Title: Plasmodium falciparum PF3D7_1033600, Pre-mRNA-splicing factor CEF1, putative

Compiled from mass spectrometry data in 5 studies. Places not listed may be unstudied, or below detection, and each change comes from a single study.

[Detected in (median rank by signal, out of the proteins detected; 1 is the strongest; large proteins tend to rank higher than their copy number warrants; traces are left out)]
* gametocytes  no. 840 of 4300 (1 study)
* cultured cells (Plasmodium falciparum with Homo sapiens)  no. 690 of 2500 (1 study)
* cultured cells  no. 1200 of 3800 (2 studies, 1100 to 1300)
* asexual blood stage (Plasmodium falciparum with Homo sapiens)  no. 1700 of 5900 (1 study)
* stage V gametocytes  no. 1500 of 2300 (1 study)